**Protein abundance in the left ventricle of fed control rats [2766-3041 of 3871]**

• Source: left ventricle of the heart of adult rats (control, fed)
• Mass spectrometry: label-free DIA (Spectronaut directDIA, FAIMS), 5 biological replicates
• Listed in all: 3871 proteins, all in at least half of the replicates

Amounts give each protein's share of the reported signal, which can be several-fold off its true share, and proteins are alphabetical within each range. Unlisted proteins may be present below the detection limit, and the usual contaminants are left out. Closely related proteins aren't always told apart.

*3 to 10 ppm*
A0A0G2K4U7; A0A1B0GWY3; ABI family member 3 binding protein (Abi3bp) [F1M0R2]; Acyl-CoA-binding domain-containing protein 5 (Acbd5) [A0FKI7]; Acyl-CoA-binding domain-containing protein 6 (Acbd6) [Q5RJK8]; Peroxisomal acyl-coenzyme A oxidase 3 (Acox3) [Q63448]; AarF domain-containing protein kinase 1 (Adck1) [D3ZRJ0]; Adenylosuccinate synthetase isozyme 2 (Adss2) [D4AEP0]; Arf-GAP domain and FG repeat-containing protein 1 (Agfg1) [Q4KLH5]; ArfGAP with FG repeats 2 (Agfg2) [A0A0G2K7G2]; A-kinase anchor protein 12 (Akap12) [Q5QD51]; Alpha-ketoglutarate-dependent dioxygenase alkB homolog 7, mitochondrial (Alkbh7) [M0R7T2]; AMP deaminase 2 (Ampd2) [Q02356]; Mineralization regulator ANKH (Ankh) [P58366].
AP-3 complex subunit delta-1 (Ap3d1) [B5DFK6]; Apolipoprotein B-100 (Apob) [Q7TMA5]; DCC-interacting protein 13-beta (Appl2) [B4F779]; Serine/threonine-protein kinase A-Raf (Araf) [P14056]; Arfaptin-1 (Arfip1) [Q9JHU5]; Rho GTPase-activating protein 18 (Arhgap18) [F1LXP8]; Rho guanine nucleotide exchange factor 10-like protein (Arhgef10l) [M0RBM9]; Rho guanine nucleotide exchange factor 12 (Arhgef12) [A0A0G2K860]; Arpin (Arpin) [D4A1B2]; Arsenite methyltransferase (As3mt) [Q8VHT6]; Endoplasmic reticulum transmembrane helix translocase (Atp13a1) [G3V7I3]; V-type proton ATPase subunit D (Atp6v1d) [Q6P503]; B0BN65; B2GV62.
B2RYF6; BAG family molecular chaperone regulator 1 (Bag1) [B0K019]; Bicaudal D homolog 2 (Drosophila) (Bicd2) [Q496Z1]; Dual E2 ubiquitin-conjugating enzyme/E3 ubiquitin-protein ligase BIRC6 (Birc6) [A0A0G2JZ53]; BolA-like protein 3 (Bola3) [D3ZT98]; Carbonyl reductase [NADPH] 3 (Cbr3) [B2GV72]; Coiled-coil and C2 domain-containing protein 1B (Cc2d1b) [Q5FVK6]; Coiled-coil domain-containing protein 43 (Ccdc43) [Q5BK07]; CD151 antigen (Cd151) [Q9QZA6]; CD9 antigen (Cd9) [P40241]; Serine/threonine-protein kinase MRCK beta (Cdc42bpb) [Q7TT49]; Cdc42 effector protein 1 (Cdc42ep1) [A1A5P0]; Cell division cycle 5-like protein (Cdc5l) [O08837]; Complement component factor h-like 1 (Cfhr1) [Q5I0M3].
Chromodomain-helicase-DNA-binding protein 4 (Chd4) [E9PU01]; Chitinase domain-containing protein 1 (Chid1) [A0JPQ9]; Probable cytosolic iron-sulfur protein assembly protein CIAO1 (Ciao1) [Q5M7T1]; Cytosolic iron-sulfur assembly component 2B (Ciao2b) [D3Z8Q7]; Anamorsin (Ciapin1) [Q5XID1]; Cold-inducible RNA-binding protein (Cirbp) [P60825]; Chloride intracellular channel protein 2 (Clic2) [Q5M883]; C-X9-C motif containing 4 (Cmc4) [A0A0G2K2W2]; Protein cordon-bleu (Cobl) [D3ZUI5]; Catechol-O-methyltransferase domain containing 1 (Comtd1) [D3ZM21]; Atypical kinase COQ8B, mitochondrial (Coq8b) [Q6AY19]; Tyrosine-protein kinase CSK (Csk) [P32577]; Beta-catenin-like protein 1 (Ctnnbl1) [Q4V8K2]; D3ZAF5.
D3ZUU6; D4A7Y9; Drebrin (Dbn1) [Q07266]; Aromatic-L-amino-acid decarboxylase (Ddc) [P14173]; DnaJ homolog subfamily C member 8 (Dnajc8) [Q642C0]; Dolichol-phosphate mannosyltransferase subunit 1 (Dpm1) [D4A8N1]; Elongation factor-like GTPase 1 (Efl1) [D3ZXJ5]; Translation initiation factor eIF2B subunit gamma (Eif2b3) [P70541]; Ig-like domain-containing protein (ENSRNOG00000066380) [A0A0G2K828]; Ryanodine receptor 3 (ENSRNOG00000067970) [F1M7A1]; Ig-like domain-containing protein (ENSRNOG00000068908) [F1M3X3]; Epsin-1 (Epn1) [O88339]; Epsin-2 (Epn2) [Q9Z1Z3]; Exocyst complex component 3 (Exoc3) [Q62825].
Exocyst complex component 5 (Exoc5) [P97878]; Exocyst complex component 8 (Exoc8) [O54924]; F1LTG2; F1M1A6; F1M6V8; F1MAS3; F7FNS3; Family with sequence similarity 114, member A2 (Fam114a2) [D3ZC89]; Filamin-binding LIM protein 1 (Fblim1) [A0A0G2K995]; F-box/WD repeat-containing protein 5 (Fbxw5) [Q4KLI9]; IgG receptor FcRn large subunit p51 (Fcgrt) [P13599]; Protein fem-1 homolog A (Fem1a) [Q4V890]; peptidylprolyl isomerase (Fkbp15) [D4AE06]; Flavin-containing monooxygenase 1 (Fmo1) [P36365].
Tissue alpha-L-fucosidase (Fuca1) [P17164]; G3V965; Lysosomal alpha-glucosidase (Gaa) [Q6P7A9]; GTPase activating protein and VPS9 domains 1 (Gapvd1) [D4A022]; H/ACA ribonucleoprotein complex subunit 1 (Gar1) [Q6AYA1]; GLI pathogenesis-related 2 (Glipr2) [F1M5V2]; Glutamine synthetase (Glul) [P09606]; N-acetylglucosamine-6-sulfatase (Gns) [Q32KJ5]; Golgin subfamily A member 4 (Golga4) [Q5U4E6]; Golgin subfamily A member 5 (Golga5) [Q3ZU82]; Golgi reassembly stacking protein 2 (Gorasp2) [F6T071]; GRIP1-associated protein 1 (Gripap1) [Q9JHZ4]; Glycogen synthase kinase-3 alpha (Gsk3a) [P18265]; General transcription factor II-I (Gtf2i) [Q5U2Y1].
GTP binding elongation factor GUF1 (Guf1) [D3ZHF8]; Histone deacetylase 2 (Hdac2) [F7ENH8]; Heme-binding protein 1 (Hebp1) [B4F7C7]; Beta-hexosaminidase subunit alpha (Hexa) [Q641X3]; Hepatocyte growth factor-regulated tyrosine kinase substrate (Hgs) [Q9JJ50]; HCLS1-binding protein 3 (Hs1bp3) [D4A6D9]; Interferon-induced protein with tetratricopeptide repeats 1 (Ifit1) [F1LPS6]; Immunoglobulin-binding protein 1 (Igbp1) [O08836]; Interleukin-1 receptor accessory protein (Il1rap) [Q63621]; Protein IMPACT (Impact) [Q5GFD9]; Importin 4 (Ipo4) [D4A2D7]; Integrin beta-1-binding protein 2 (Itgb1bp2) [D3ZW59]; Integral membrane protein 2B (Itm2b) [Q5XIE8]; Jupiter microtubule associated homolog 1 (Jpt1) [Q6AXU6].
Importin subunit alpha-5 (Kpna1) [P83953]; Lysocardiolipin acyltransferase 1 (Lclat1) [D3ZFF4]; LIM domain and actin-binding protein 1 (Lima1) [F1LR10]; LIM domain-containing protein 1 (Limd1) [B5DEH0]; LIM and senescent cell antigen-like-containing domain protein (Lims2) [A0A0G2KAE1]; Hormone-sensitive lipase (Lipe) [P15304]; Lipoyl amidotransferase LIPT1, mitochondrial (Lipt1) [D3Z7Z4]; Lipase maturation factor 2 (Lmf2) [A1L1J9]; Lipopolysaccharide-responsive and beige-like anchor protein (Lrba) [A0A0G2JYI0]; Leucine-rich repeat-containing protein 4B (Lrrc4b) [P0CC10]; LSM family member 14B (Lsm14b) [A0A0G2JZY0]; U6 snRNA-associated Sm-like protein LSm6 (Lsm6) [D3ZG07]; M0R6L8; M0R919.
M0R9L3; M0RCY7; Microtubule-associated protein 1B (Map1b) [P15205]; mitogen-activated protein kinase kinase kinase (Map3k5) [D3ZZH6]; MAP/microtubule affinity-regulating kinase 3 (Mark3) [Q8VHF0]; Methionine--tRNA ligase, mitochondrial (Mars2) [D4A9V7]; Malic enzyme (Me2) [A0A0G2K502]; Microfibril associated protein 5 (Mfap5) [D3ZJB1]; ER membrane protein complex subunit 5 (Mmgt1) [B5DF51]; Small ribosomal subunit protein uS12m (Mrps12) [D3ZQX3]; LRRGT00031 (Mrps28) [Q6TXG8]; Peptide chain release factor 1-like, mitochondrial (Mtrf1l) [Q4V7E5]; Microtubule-associated tumor suppressor 1 homolog (Mtus1) [Q6IMY1]; Mevalonate kinase (Mvk) [P17256].
Myb-binding protein 1A (Mybbp1a) [O35821]; Myosin light chain 1/3, skeletal muscle isoform (Myl1) [P02600]; N-terminal amino-acid N(alpha)-acetyltransferase NatA (Naa10) [D3ZUQ2]; N-alpha-acetyltransferase 35, NatC auxiliary subunit (Naa35) [Q6DKG0]; N-acetylated-alpha-linked acidic dipeptidase 2 (Naalad2) [D4A2Y7]; Nuclear autoantigenic sperm protein (Nasp) [Q66HD3]; NAD(P)H-hydrate epimerase (Naxe) [B0BNM1]; Protein NDRG1 (Ndrg1) [Q6JE36]; Nucleoside diphosphate kinase (Nme3) [G3V816]; Nuclear receptor-binding protein (Nrbp1) [Q3SWT7]; 5'-nucleotidase domain containing 3 (Nt5dc3) [D3ZAI6]; Nuclear pore complex protein Nup54 (Nup54) [P70582]; Nuclear pore glycoprotein p62 (Nup62) [P17955]; Nuclear pore complex protein Nup98-Nup96 (Nup98) [P49793].
Oxysterol-binding protein (Osbpl10) [F1LWM8]; Oxysterol-binding protein (Osbpl9) [F1LRE5]; Phosphoenolpyruvate carboxykinase [GTP], mitochondrial (Pck2) [F1LQJ7]; Pericentriolar material 1 (Pcm1) [A0A0G2K0X1]; Proliferating cell nuclear antigen (Pcna) [P04961]; [Pyruvate dehydrogenase [acetyl-transferring]]-phosphatase 2, mitochondrial (Pdp2) [O88484]; Pyridoxal kinase (Pdxk) [O35331]; PET100 cytochrome c oxidase chaperone (Pet100) [D3ZHD3]; Phosphatidylinositol 5-phosphate 4-kinase type-2 beta (Pip4k2b) [O88377]; Pirin (Pir) [Q5M827]; Phospholipase A and acyltransferase 3 (Plaat3) [P53817]; Phosphoinositide phospholipase C (Plcd3) [D4A978]; 1-phosphatidylinositol 4,5-bisphosphate phosphodiesterase gamma-1 (Plcg1) [P10686]; 5'-3' exonuclease PLD3 (Pld3) [Q5FVH2].
Pleckstrin homology domain-containing family F member 1 (Plekhf1) [Q68FU1]; Multifunctional procollagen lysine hydroxylase and glycosyltransferase LH3 (Plod3) [Q5U367]; Pinin (Pnn) [D3ZAY8]; Protein O-glucosyltransferase 3 (Poglut3) [Q566E5]; DNA-directed RNA polymerase subunit beta (Polr2b) [G3V8Y5]; Protein phosphatase methylesterase 1 (Ppme1) [Q4FZT2]; Serine/threonine-protein phosphatase 2A 55 kDa regulatory subunit B delta isoform (Ppp2r2d) [P56932]; Serine/threonine-protein phosphatase 2A 56 kDa regulatory subunit (Ppp2r5e) [A0A0G2JTA1]; Peroxiredoxin-4 (Prdx4) [Q9Z0V5]; 5'-AMP-activated protein kinase subunit beta-2 (Prkab2) [Q9QZH4]; cAMP-dependent protein kinase catalytic subunit beta (Prkacb) [P68182]; Protein kinase C alpha type (Prkca) [P05696]; Protein kinase C delta type (Prkcd) [P09215]; U4/U6 small nuclear ribonucleoprotein Prp31 (Prpf31) [D3ZI68].
Pre-mRNA-processing factor 6 (Prpf6) [A1A5S1]; Ribose-phosphate pyrophosphokinase 2 (Prps2) [P09330]; Proteasome inhibitor PI31 subunit (Psmf1) [Q5XIU5]; PYM homolog 1, exon junction complex associated factor (Pym1) [D3ZGY1]; Q3ZAU6; Q4KLY1; Q5XIP2; Q6MG66; Q9JK59; Ral GTPase-activating protein subunit beta (Ralgapb) [P86410]; RAN binding protein 10 (Ranbp10) [D3Z7Z5]; E3 SUMO-protein ligase RanBP2 (Ranbp2) [M0R3M4]; Ras-related protein Rap-2 (Rap2c) [D3ZK56]; Ribosome binding factor A (Rbfa) [A0A0G2K1B0].
RCC1-like G exchanging factor-like protein (Rcc1l) [D4AE90]; Transcription factor p65 (Rela) [Q7TQN4]; N-acylglucosamine 2-epimerase (Renbp) [P51607]; Interferon-gamma-inducible GTPase Ifgga1 protein (RGD1309362) [Q4V797]; RNA helicase (Rig1) [D4ADT5]; E3 ubiquitin-protein ligase RNF181 (Rnf181) [Q6AXU4]; Rano class II histocompatibility antigen, B-1 beta chain (RT1-Bb) [P29826]; Histocompatibility 2, class II antigen E alpha (RT1-Da) [Q6MG98]; Protein RUFY3 (Rufy3) [Q5FVJ0]; Deoxynucleoside triphosphate triphosphohydrolase SAMHD1 (Samhd1) [D3Z898]; Spliceosome associated factor 3, U4/U6 recycling protein (Sart3) [D3ZAS8]; Sodium channel protein type 7 subunit alpha (Scn7a) [F1LQQ7]; Protein scribble homolog (Scrib) [D3ZWS0]; Translocation protein SEC62 (Sec62) [Q7TP42].
Thioredoxin reductase-like selenoprotein T (Selenot) [Q1H5H1]; Septin-4 (Septin4) [A0A096MJN4]; Sestrin 1 (Sesn1) [A0A0G2K4P1]; Sideroflexin-3 (Sfxn3) [Q9JHY2]; Endophilin-A2 (Sh3gl1) [O35964]; Serine hydroxymethyltransferase (Shmt1) [Q6TXG7]; Tyrosine-protein phosphatase non-receptor type substrate 1 (Sirpa) [P97710]; SKI2 subunit of superkiller complex (Skic2) [A0A0G2QC02]; Sodium-dependent phosphate transporter 2 (Slc20a2) [Q63488]; Tricarboxylate transport protein, mitochondrial (Slc25a1) [P32089]; Mitochondrial S-adenosylmethionine carrier protein (Slc25a26) [D4A6Y6]; Mitochondrial basic amino acids transporter (Slc25a29) [Q5HZE0]; Schlafen family member 5 (Slfn5) [F1LX81]; Structural maintenance of chromosomes protein 3 (Smc3) [P97690].
WD40 repeat-containing protein SMU1 (Smu1) [Q99M63]; Sorting nexin-1 (Snx1) [Q99N27]; Sorting nexin 4 (Snx4) [E9PU13]; Sorting nexin (Snx6) [B5DEY8]; Signal recognition particle 9 kDa protein (Srp9) [D4A511]; Phosphatidylcholine transfer protein (Stard7) [A0A0G2JWY8]; Double-stranded RNA-binding protein Staufen homolog 1 (Stau1) [Q9ET50]; non-specific serine/threonine protein kinase (Stk38) [G3V9Q4]; non-specific serine/threonine protein kinase (Stk38l) [A4GW50]; Striatin-interacting protein 1 (Strip1) [G3V8E2]; Syntaxin-17 (Stx17) [Q9Z158]; Syntaxin-6 (Stx6) [Q63635]; Serine/threonine/tyrosine interacting like 2 (Styxl2) [D3ZRM0]; Small ubiquitin-related modifier 1 (Sumo1) [Q5I0H3].
Synapse-associated protein 1 (Syap1) [F7F350]; SUZ RNA-binding domain-containing (Szrd1) [Q5XIA2]; TAP binding protein (Tapbp) [Q99JC6]; TBC1 domain family member 9B (Tbc1d9b) [F1LRL4]; Tubulin-specific chaperone D (Tbcd) [F1M1D5]; Protein THEM6 (Them6) [Q5XIE1]; Thyroid hormone receptor-associated protein 3 (Thrap3) [Q5M7V8]; Nucleolysin TIAR (Tial1) [Q5BJN3]; Triokinase/FMN cyclase (Tkfc) [Q4KLZ6]; Transmembrane 9 superfamily member (Tm9sf3) [D3ZUD8]; Transmembrane 9 superfamily member 4 (Tm9sf4) [Q4KLL4]; Transmembrane protein 205 (Tmem205) [D3ZJZ0]; Tankyrase 1 binding protein 1 (Tnks1bp1) [D3ZF26]; Tensin 2 (Tns2) [M0R671].
TPD52 like 1 (Tpd52l1) [A0A0G2K8M7]; Tumor protein p63-regulated gene 1-like protein (Tprg1l) [A8WCF8]; Trafficking protein particle complex subunit 12 (Trappc12) [D3ZE49]; Tripartite motif-containing protein 55 (Trim55) [Q5PQN5]; Tubulin gamma-1 chain (Tubg1) [P83888]; thioredoxin-disulfide reductase (NADPH) (Txnrd3) [A0A0G2K0G3]; Ubiquitin-like modifier-activating enzyme 6 (Uba6) [D4A8H3]; Ubiquitin-protein ligase E3A (Ube3a) [F1M7B8]; Ubiquitin conjugation factor E4 A (Ube4a) [Q6P7A2]; Ubiquitin carboxyl-terminal hydrolase isozyme L1 (Uchl1) [Q00981]; Uroporphyrinogen III synthase (Uros) [Q5XIF2]; Ubiquitin carboxyl-terminal hydrolase 2 (Usp2) [Q5U349]; Ubiquitin carboxyl-terminal hydrolase 28 (Usp28) [D3ZJ96]; Very low-density lipoprotein receptor (Vldlr) [P98166].
Vacuolar protein sorting-associated protein 11 homolog (Vps11) [D3ZTB4]; Vacuolar protein sorting 13 homolog C (Vps13c) [D4A4K4]; Vacuolar protein sorting 13 homolog D (Vps13d) [D3ZKC6]; VPS35 endosomal protein-sorting factor-like (Vps35l) [Q5XI83]; Vesicle trafficking 1 (Vta1) [A0A096MKH2]; von Willebrand factor A domain-containing protein 7 (Vwa7) [Q6MG64]; von Willebrand factor (Vwf) [Q62935]; Protein archease (Zbtb8os) [M0R5Y9]; Zinc finger CCCH domain-containing protein 15 (Zc3h15) [Q6U6G5]; CAAX prenyl protease (Zmpste24) [D4A5K6].